# Rattus norvegicus Cetn3 – Centrin 3 [A0A0G2JTC2]

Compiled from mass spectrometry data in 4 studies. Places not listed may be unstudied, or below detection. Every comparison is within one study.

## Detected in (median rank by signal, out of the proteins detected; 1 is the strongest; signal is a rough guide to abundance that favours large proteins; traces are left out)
spermatocytes — #2400 of 4300 (1 study)
heart primordium — #3500 of 7200 (1 study)
spermatids — #2700 of 4200 (1 study)
primitive heart tube — #4300 of 7100 (1 study)
glomerulus — #4100 of 6200 (1 study)

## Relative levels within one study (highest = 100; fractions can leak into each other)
fractions of INS-1E cells: nucleus 100, whole 14, cytoplasm 11, membranes 6

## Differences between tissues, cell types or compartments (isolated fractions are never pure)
nucleus vs total lysate [Rattus norvegicus INS-1E cells]: 6.9x higher (n=3)